## Mus musculus Wtap (Pre-mRNA-splicing regulator WTAP)

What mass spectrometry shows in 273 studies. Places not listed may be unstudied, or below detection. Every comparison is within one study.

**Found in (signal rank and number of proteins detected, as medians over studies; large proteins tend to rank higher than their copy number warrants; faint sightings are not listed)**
* pancreatic cancer organoids	#770 of 5100 (1 study)
* Th17 cells	#970 of 6000 (1 study)
* lung adenocarcinoma cells	#980 of 5500 (1 study)
* morula	#760 of 3300 (3 studies, 720 to 1400)
* immortalized macrophages	#780 of 3400 (2 studies, 620 to 940)
* late 1-cell embryo	#1200 of 5200 (2 studies, 1100 to 1300)
* late 2-cell embryo	#1200 of 5200 (2 studies, 990 to 1400)
* embryo head	#1500 of 7400 (1 study)
* oocytes and preimplantation embryos	#960 of 2600 (1 study)
* lymph node T cells	#1600 of 7000 (1 study)
* MII oocytes	#1400 of 5200 (2 studies, 1300 to 1500)
* blastocyst	#1300 of 4400 (3 studies, 1000 to 1800)
* pluripotent stem cells	#1700 of 7000 (1 study)
* ML-1 cells	#1700 of 7000 (1 study)
* blood progenitor cells	#1900 of 8300 (1 study)
* B cells	#1700 of 6000 (3 studies, 1300 to 2400)
* gastruloids	#1600 of 5000 (1 study)
* retinal progenitor cells	#1500 of 4700 (1 study)
* pancreas	#2100 of 7900 (1 study)
* colon epithelium (Mus musculus with Citrobacter rodentium)	#1900 of 6300 (1 study)
* 8-cell embryo	#1200 of 2400 (3 studies, 650 to 1700)
* CD4+ T cells	#2100 of 7100 (7 studies, 1300 to 2600)
* posterior presomitic mesoderm	#2100 of 7400 (1 study)
* preMegE bone marrow progenitors	#1700 of 4200 (1 study)
* anterior presomitic mesoderm	#2200 of 7500 (1 study)
* 2-cell embryo	#1200 of 2200 (1 study)
* activated splenocytes	#1800 of 5000 (1 study)
* mIMCD-3 cells	#1800 of 5100 (2 studies, 1700 to 2000)
* E0771 cells	#2000 of 6000 (1 study)
* Th2 cells	#2200 of 7200 (2 studies, 2000 to 2400)
* cortical neurons	#2100 of 6000 (5 studies, 1700 to 3100)
* MutuDC cells	#2200 of 6400 (1 study)
* 4-cell embryo	#1200 of 2000 (3 studies, 700 to 1500)
* somites	#2300 of 7500 (1 study)
* activated B cells	#2400 of 7800 (2 studies, 2300 to 2500)
* spermatocytes	#2300 of 7000 (1 study)
* head	#2100 of 5800 (1 study)
* cortical neurons (Mus musculus with West Nile virus)	#1900 of 4800 (1 study)
* B16-F10 cells	#2400 of 7400 (1 study)
* preCFU-E bone marrow progenitors	#1800 of 4400 (1 study)
* T cells	#2200 of 6100 (3 studies, 1700 to 2300)
* embryonic stem cells	#2000 of 5000 (23 studies, middle half 1700 to 2400)
* pre-B cells	#1600 of 3000 (2 studies, 1100 to 2000)
* CD8+ T cells	#2300 of 6700 (12 studies, middle half 1800 to 2900)
* spleen T cells	#1700 of 3300 (1 study)
* 1-cell embryo	#1500 of 2500 (1 study)
* spleen B cells	#2300 of 5900 (2 studies, 2300 to 2400)
* colon epithelial cells	#2500 of 6800 (3 studies, 2200 to 2900)
* microglia	#2400 of 6300 (7 studies, 1300 to 4400)
* embryo	#2200 of 5400 (2 studies, 2100 to 2300)
* J774A.1 cells	#2300 of 5900 (1 study)
* spermatogonia	#2300 of 5900 (2 studies, 2100 to 2600)
* marginal zone B cells	#2200 of 4900 (1 study)
* splenic marginal zone B cells	#2200 of 4900 (1 study)
* macrophages	#2300 of 5500 (2 studies, 1900 to 2700)
* LLC cells	#2400 of 5500 (1 study)
* mammary tumor cells	#1700 of 2700 (1 study)
* kidney medullary cells	#2100 of 4200 (1 study)
* bone marrow pro/pre-B cells	#2100 of 4200 (1 study)
* naive CD4+ T cells	#2000 of 3800 (2 studies, 1600 to 2400)
* splenic red pulp macrophages	#2600 of 6400 (1 study)
* embryonic cerebral cortex	#2600 of 6200 (2 studies, 1700 to 3400)
* inhibitory forebrain neurons	#2000 of 3800 (1 study)
* BMA3.1A7 cells	#2500 of 5500 (1 study)
* pancreatic cancer cells	#2800 of 7100 (1 study)
* forebrain excitatory neurons	#2300 of 4700 (1 study)
* immortalized bone marrow-derived macrophages	#2300 of 4900 (2 studies, 2300 to 2400)
* pancreatic epithelial cells	#2500 of 5400 (1 study)
* γδT17 cells	#2600 of 6100 (1 study)
* hepatocytes	#2700 of 6600 (3 studies, 1600 to 5000)
* neocortex	#2400 of 5100 (1 study)
* cerebellum	#2800 of 6600 (3 studies, 2500 to 4800)
* hematopoietic progenitor cells	#2800 of 6600 (1 study)
* intestinal epithelial cells	#2900 of 7300 (1 study)
* Pfa1 cells	#2200 of 4100 (1 study)
* intestine	#3000 of 7800 (2 studies, 2400 to 3700)
* cytotoxic T cells	#2800 of 6600 (5 studies, 2300 to 3200)
* fetal liver HSPCs	#2200 of 3800 (1 study)
* Hoxb8 progenitor cells	#2400 of 4800 (1 study)
* BV-2 cells	#3000 of 7100 (2 studies, 2600 to 3400)
* neural retina	#2800 of 6200 (2 studies, 2700 to 2900)
* RAW264.7 cells	#2700 of 5700 (2 studies, 2500 to 2900)
* bone marrow-derived macrophages	#2800 of 6200 (7 studies, 1900 to 4200)
* thymus	#3200 of 7900 (2 studies)
* glomerulus	#2800 of 6200 (4 studies, 1900 to 3000)
* retina	#2700 of 5400 (4 studies, 1900 to 3500)
* T-cell blasts	#2300 of 4100 (1 study)
* cortical GFP-negative cells	#2400 of 3900 (2 studies, 2100 to 2600)
* astrocytes	#3000 of 6200 (1 study)
* embryonic fibroblasts	#3000 of 6500 (14 studies, middle half 2600 to 3800)
* primary neurons	#3700 of 9200 (1 study)
* liver sinusoidal endothelial cells	#3100 of 6500 (1 study)
* podocytes	#3300 of 7400 (1 study)
* testis	#3600 of 8900 (2 studies, 3000 to 4300)
* peritoneal macrophages	#3200 of 6800 (1 study)
* peritoneal mast cells	#2700 of 4700 (1 study)
* fibroblasts	#3100 of 6400 (2 studies, 2700 to 3600)
* MEF cells	#2800 of 5100 (1 study)
* CGR8 cells	#3100 of 6000 (1 study)
* spleen	#3600 of 8100 (7 studies, 1200 to 5100)
* spinal cord neural stem cells	#2900 of 5400 (1 study)
* lung fibroblasts	#3400 of 7100 (1 study)
* IMG microglial cells	#3500 of 7700 (2 studies, 3000 to 4000)
* NIH-3T3 cells	#3100 of 6200 (4 studies, 2500 to 3300)
* hepatoma cells	#3700 of 8600 (1 study)
* round spermatids	#3100 of 6100 (2 studies, 2800 to 3500)
* primary myoblasts	#2900 of 5000 (2 studies, 2300 to 3500)
* brain endothelial cells	#2700 of 4300 (2 studies, 2000 to 3300)
* peritoneal exudate cells	#2800 of 4700 (1 study)
* natural killer cells	#2800 of 4600 (1 study)
* brown adipose tissue	#3000 of 5300 (1 study)
* intestinal crypts	#2600 of 4100 (1 study)
* glomeruli	#4100 of 9700 (1 study)
* cardiac outflow tract	#3300 of 6200 (1 study)
* muscle stem cells	#3200 of 5900 (2 studies, 2500 to 3900)
* MIN6 cells	#3800 of 8300 (1 study)
* forebrain	#3700 of 7600 (1 study)
* ovary	#3600 of 6900 (2 studies, 3500 to 3600)
* Ba/F3 cells	#3100 of 5300 (2 studies, 2900 to 3400)
* liver	#3400 of 6000 (11 studies, middle half 3100 to 4700)
* AML cells	#3300 of 5600 (1 study)
* lung tumor	#3100 of 5000 (2 studies, 2600 to 3600)
* bone marrow	#3900 of 7600 (2 studies, 3800 to 4000)
* pancreatic islets	#3800 of 7200 (4 studies, 3600 to 3900)
* intestinal organoids	#3300 of 5300 (2 studies, 3100 to 3400)
* kidney glomerulus	#4200 of 8800 (1 study)
* bEnd.3 cells	#3400 of 5600 (1 study)
* mast cells	#3700 of 6600 (1 study)
* spinal cord stem cell cultures	#3200 of 4900 (1 study)
* neuroblastoma tumor	#4200 of 8200 (2 studies, 3400 to 5000)
* Paneth cells (Mus musculus with Salmonella enterica)	#3100 of 4600 (1 study)
* LM3 cells	#3500 of 5800 (1 study)
* Paneth cells	#3200 of 4600 (1 study)
* paw skin	#3900 of 6900 (2 studies, 3400 to 4500)
* lung	#3900 of 6600 (7 studies, 1600 to 5900)
* heart	#3700 of 6000 (2 studies, 2600 to 4800)
* hippocampus	#3900 of 6700 (2 studies, 3300 to 4600)
* small cell lung cancer cells	#3700 of 5700 (1 study)
* cultured microglia	#4100 of 7000 (1 study)
* B16 cells	#3700 of 5600 (1 study)
* large intestine	#4300 of 7300 (1 study)
* bone marrow inflammatory monocytes	#4100 of 6700 (1 study)
* kidney tubules	#4100 of 6600 (1 study)
* spinal cord macrophages	#4700 of 8400 (1 study)
* kidney	#4700 of 8100 (4 studies, 4200 to 6400)
* brain	#4800 of 8600 (4 studies, 4200 to 5200)
* mini-oocytes	#4100 of 6000 (1 study)
* MH22a cells	#4200 of 6300 (1 study)
* colon	#5100 of 8800 (3 studies, 4400 to 5500)
* cerebral cortex	#5300 of 8600 (1 study)
* Hepa 1-6 cells	#5100 of 7800 (1 study)

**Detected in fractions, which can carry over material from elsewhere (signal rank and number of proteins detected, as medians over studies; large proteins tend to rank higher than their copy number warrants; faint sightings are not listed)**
* embryonic fibroblasts, chromatin gradient fraction 3	#240 of 990 (1 study)
* pluripotent stem cells, chromatin	#660 of 5600 (1 study)
* embryonic stem cells, nucleus	#740 of 4900 (2 studies, 730 to 740)
* embryonic fibroblasts, chromatin gradient fraction 2	#510 of 1900 (1 study)
* forebrain excitatory neurons, nucleus	#540 of 2100 (1 study)
* embryonic stem cells, chromatin	#680 of 3400 (6 studies, 470 to 1000)
* embryonic stem cells, nuclear extract	#700 of 3200 (2 studies, 600 to 800)
* early differentiated embryonic stem cells, chromatin	#820 of 4200 (1 study)
* brain, nucleus	#740 of 3100 (1 study)
* epiblast stem cells, chromatin	#1100 of 4000 (1 study)

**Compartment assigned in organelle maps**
* nucleus, non-chromatin	E14TG2a cells
* nucleus, including nuclear pore complex	cortical neurons

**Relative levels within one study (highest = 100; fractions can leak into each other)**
* microglia 100, BV-2 cells 44, cultured microglia 21
* paw skin 100, dorsal root ganglion 32, sciatic nerve 19, dorsal spinal cord 14
* fractions of neural stem cells: nucleus 100, whole 24, cytosol 18

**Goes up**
* blastocyst vs full-grown oocyte, in blastocysts from C57BL/6J female x PWK/PhJ male mice, cultured in vitro from 8-cell embryos vs full-grown oocytes of C57BL/6J female mice: quantified only in Blastocyst (n=2)
* wild-type C. rodentium-attached cells (6 dpi) vs uninfected, in EpCAM+ colonic epithelial cells sorted from distal colon of C57BL/6 mice: 1.6× (n=3)
* CRM12 C. rodentium-attached cells (6 dpi) vs uninfected, in EpCAM+ colonic epithelial cells sorted from distal colon of C57BL/6 mice: 1.6× (n=3)
* CYLD-deficient vs wild-type, day 3 of reprogramming, in mouse embryonic fibroblasts and early iPSC colonies during reprogramming with Yamanaka factors: 2.8× (n=3)
* CYLD-deficient vs wild-type, day 4 of reprogramming, in mouse embryonic fibroblasts and early iPSC colonies during reprogramming with Yamanaka factors: 3.1× (n=3)
* medium from Atg7 knockout adipocytes vs medium from wild type adipocytes, both on high-fat diet, in medium conditioned for 24 h by gonadal white adipose tissue adipocytes from high-fat-diet-fed mice: 1.7× (n=4)
* wild-type Citrobacter rodentium infection vs uninfected, in intestinal epithelial cells isolated from the colon of mice: 1.5× (n=2)
* siRNA knockdown vs negative control siRNA, in cultured NG2-positive pericytes from mouse skin: 1.7× (n=3)
* rod-specific Vhl knockout vs control, in outer nuclear layer of retinas from 2.5-month-old mice: 1.9× (n=6)
* spared nerve injury vs sham surgery, 14 days after, in sciatic nerve of 4-week-old male mice: 1.8× (n=6)

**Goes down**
* Compound 27 Elovl1 inhibitor (7 days) vs vehicle, in membrane fraction of bone marrow cells from INR leukemic mice co-cultured with bone marrow endothelial cells: 2.3× (n=3)
* 4 weeks vs 1 week of age, in brain of C57BL/6J mice: 1.6× (n=9)
* day 3 vs day 0 of reprogramming, wild-type, in mouse embryonic fibroblasts and early iPSC colonies during reprogramming with Yamanaka factors: 3× (n=3)
* cycloheximide (9 h) vs untreated (9 h), in cultured early preimplantation embryos of mice: 2× (n=2)
* 72 h of epiblast-like cell induction vs untreated, in mouse embryonic stem cells (E14TG2a) differentiated towards epiblast-like cells: 1.5× (n=4)
* 50 nM rapamycin (40 h) vs DMSO in Ctu1 knockout cells, in mouse EPP2 pancreatic cancer cells with doxycycline-induced Cas9: 1.5× (n=5)
* differentiated enterocyte-like state (Wnt inhibition with IWP-2) vs crypt-like state (Wnt stimulation with CHIR99021), in mini-gut organoids grown from mouse Lgr5+ intestinal stem cells in Matrigel: 2.3× (n=3)
* differentiated (Wnt inhibition, IWP-2) vs crypt-like (Wnt stimulation, CHIR99021), in mini-gut organoids grown in Matrigel from mouse Lgr5+ intestinal stem cells: 2.3× (n=3)
* 4 weeks vs 1 week of age, in kidney of C57BL/6J mice: 1.8× (n=10)
* beta-cell Vps41 knockout vs floxed control, in pancreatic islets of female mice: 1.7× (n=3)
* 24 h 2D culture of primary hepatocytes vs whole liver, in primary hepatocytes isolated from liver of adult male C57BL/6NTac mice and 2D-cultured vs liver of adult male C57BL/6NTac mice: 2.4× (n=8)

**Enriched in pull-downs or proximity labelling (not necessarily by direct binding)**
* anti-RBM5 mouse antibody pull-down vs no-antibody control, wild type, in brain tissue of wild-type and R6/2 Huntington's disease model mice, co-immunoprecipitation: quantified only in WT RBM5 mouse Ab (n=4)
* anti-RBM5 mouse antibody pull-down vs no-antibody control, R6/2 model, in brain tissue of wild-type and R6/2 Huntington's disease model mice, co-immunoprecipitation: quantified only in HD RBM5 mouse Ab (n=4)
* EdU pulse-chase (2 h) vs DMSO control with 2 h chase, in streptavidin pull-downs of EdU-labelled DNA-bound proteins from murine polyomavirus-infected C57 mouse embryonic fibroblasts: 3.9× (n=5)
* Xist ΔB+C ChIRP (doxycycline) vs no-doxycycline full-length control, in Xist ChIRP pull-downs from differentiated male mouse embryonic stem cells carrying inducible Xist (day 3 of differentiation): quantified only in Xist ΔB+C DOX (n=3)
* FLAG-Eif4a2 isoform 1 pull-down vs empty FLAG vector, in anti-FLAG pull-downs from Eif4a2-knockout mouse embryonic stem cells: quantified only in Eif4a2 iso1 (n=3)
* wild-type SFPQ pull-down vs empty vector, in co-immunoprecipitations from mouse N2A cells expressing HA-tagged human SFPQ variants or empty vector: 2.5× (n=4)
* altSFPQ pull-down vs empty vector, in co-immunoprecipitations from mouse N2A cells expressing HA-tagged human SFPQ variants or empty vector: 2.2× (n=4)

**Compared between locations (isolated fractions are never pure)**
* cerebellum vs frontal cortex, in Mus musculus: 1.7× higher (n=8)
* nucleus vs whole cell input, in mouse neural stem cells: 4.2× higher (n=4)
* nucleus vs cytosol, in mouse neural stem cells: 5.4× higher (n=4)
* exosomes vs parental cell lysate, in Mus musculus T-cell blasts: 3.5× higher (n=3)

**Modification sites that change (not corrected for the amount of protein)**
* S256 phosphorylation (Q9ER69): 72 h of epiblast-like cell induction vs untreated, in mouse embryonic stem cells (E14TG2a) differentiated towards epiblast-like cells: 3.9× lower (n=4)
* S256 phosphorylation (Q9ER69): etoposide (0.5 µM, 4 h) vs untreated, in mouse embryonic stem cells grown in SILAC medium: 15× higher (n=2)
* S256 phosphorylation (UID22959): 1 Gy X-rays vs unirradiated, 0.5 h after irradiation, in mouse IB10 embryonic stem cells: 4.1× higher (n=6)
* S256 phosphorylation (UID22959): 1 Gy X-rays vs unirradiated, 4 h after irradiation, in mouse IB10 embryonic stem cells: 5.7× higher (n=6)